**Saccharomyces cerevisiae RPS21A (Small ribosomal subunit protein eS21A) [P0C0V8]**

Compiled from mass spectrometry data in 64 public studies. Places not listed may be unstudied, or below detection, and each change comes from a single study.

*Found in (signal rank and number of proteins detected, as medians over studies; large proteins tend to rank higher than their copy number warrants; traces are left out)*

- cultured cells; no. 250 of 3000 (55 studies, middle half 130 to 440)

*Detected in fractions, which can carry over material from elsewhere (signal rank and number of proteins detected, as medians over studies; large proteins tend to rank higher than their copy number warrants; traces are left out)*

- cultured cells, crude membranes; no. 73 of 3500 (1 study)
- cultured cells, ribosomes; no. 61 of 1900 (1 study)
- cultured cells, soluble fraction; no. 150 of 2700 (2 studies, 81 to 230)
- cultured cells, 78,000 g pellet; no. 160 of 2800 (1 study)
- cultured cells, 24,000 g pellet; no. 190 of 3400 (1 study)
- cultured cells, 12,000 g pellet; no. 290 of 3600 (1 study)
- cultured cells, cytosol; no. 260 of 2600 (1 study)
- cultured cells, 1,000 g pellet; no. 370 of 3900 (1 study)
- cultured cells, size-exclusion fraction 6 (high molecular weight); no. 140 of 580 (1 study)
- cultured cells, size-exclusion fraction 5 (high molecular weight); no. 150 of 610 (1 study)
- cultured cells, insoluble fraction; no. 350 of 3000 (2 studies, 190 to 510)
- cultured cells, polysome fraction F4; no. 180 of 810 (1 study)
- cultured cells, 6,000 g pellet; no. 430 of 4000 (1 study)
- cultured cells, heavy polysome fraction F5; no. 180 of 680 (1 study)
- cultured cells, polysome fraction F3; no. 210 of 840 (1 study)
- cultured cells, 3,000 g pellet; no. 630 of 3900 (1 study)
- cultured cells, chromatin; no. 1200 of 4600 (1 study)

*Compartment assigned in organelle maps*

- ribosome; yeast cells

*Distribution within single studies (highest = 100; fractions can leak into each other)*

- fractions of cultured cells: crude membranes 100, whole 70, ER membranes, Rtn1 immunoisolation 22, carbonate-washed membranes 11
- fractions of cultured cells: 100 kDa filter retentate 100, 50 kDa filter retentate 8, 30 kDa filter retentate 6
- fractions of cultured cells: 78,000 g pellet 100, 24,000 g pellet 66, cytosol 61, 1,000 g pellet 52, down to 3,000 g pellet 27

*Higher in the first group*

- Zeocin vs untreated, in wild-type cells [chromatin fraction of alpha-factor G1-arrested Saccharomyces cerevisiae cells]: 1.4-fold (n=3)
- 37 °C for 60 min vs 25 °C, wild type [Saccharomyces cerevisiae cells]: 2.3-fold (n=3)
- 0.45 mM H2O2 (15 min) vs untreated, monosome fraction [sucrose gradient fractions of formaldehyde-crosslinked cytoplasmic extracts from Saccharomyces cerevisiae BY4741 cells]: 6.8-fold (n=4)
- 10 mM 3-AT (15 min) vs untreated, monosome fraction [sucrose gradient fractions of formaldehyde-crosslinked cytoplasmic extracts from Saccharomyces cerevisiae BY4741 cells]: 9.5-fold (n=4)
- 2 h recovery vs YPE growth, wild type [Saccharomyces cerevisiae cells]: 1.5-fold (n=3)
- 37 °C vs 23 °C in wild type [mitochondria isolated from Saccharomyces cerevisiae YPH499 cells]: 1.9-fold (n=4)

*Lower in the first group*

- 42 °C for 30 min vs 25 °C [Saccharomyces cerevisiae cultures (total lysate)]: 1.6-fold (n=3)
- 12 °C vs 30 °C [Saccharomyces cerevisiae bioethanol strain Ethanol Red grown in anaerobic glucose-limited chemostats]: 8.7-fold (n=3)
- Hsf1 depletion with Msn2/Msn4 deletion vs wild type, at 37 °C for 60 min [Saccharomyces cerevisiae cells]: 2-fold (n=3)
- spe1 deletion vs wild type, both under 6 h nitrogen starvation [Saccharomyces cerevisiae BY4741 yeast cells]: 1.6-fold (n=4)
- 41°C for 4 h vs 25°C, in wild-type [Saccharomyces cerevisiae BY4741 cells grown in YPD]: 1.8-fold (n=3)
- 8 mM DTT (2 h) vs untreated [whole-cell homogenate of Saccharomyces cerevisiae (strain SSY122) cells grown in SCD medium]: 1.5-fold (n=3)
- 2 ug/ml tunicamycin (3 h) vs untreated [whole-cell homogenate of Saccharomyces cerevisiae (strain SSY122) cells grown in SCD medium]: 1.7-fold (n=3)
- ethanol vs glucose as carbon source, wild type [Saccharomyces cerevisiae cells]: 1.8-fold (n=4)

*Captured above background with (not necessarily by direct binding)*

- Myc-tagged wild-type Stm1 pull-down vs control pull-down [anti-Myc pull-downs from Saccharomyces cerevisiae cells]: 11-fold (n=3)
- Myc-tagged N-terminal deletion Stm1 pull-down vs control pull-down [anti-Myc pull-downs from Saccharomyces cerevisiae cells]: 7.2-fold (n=3)
- Stm1 pull-down vs GFP control pull-down [anti-c-Myc pull-downs from Saccharomyces cerevisiae cells treated with cycloheximide]: quantified only in Stm1 full-length (n=3)
- Stm1 deltaIDR pull-down vs GFP control pull-down [anti-c-Myc pull-downs from Saccharomyces cerevisiae cells treated with cycloheximide]: quantified only in Stm1 deltaIDR (n=3)

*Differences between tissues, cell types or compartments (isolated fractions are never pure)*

- Elo3-isolated ER membranes vs whole cell lysate [Saccharomyces cerevisiae cells expressing Elo3 bait grown in SCD complete medium]: 200-fold lower (n=3)
- Rtn1-isolated ER membranes vs whole cell lysate [Saccharomyces cerevisiae cells expressing Rtn1 bait grown in SCD complete medium]: 110-fold lower (n=3)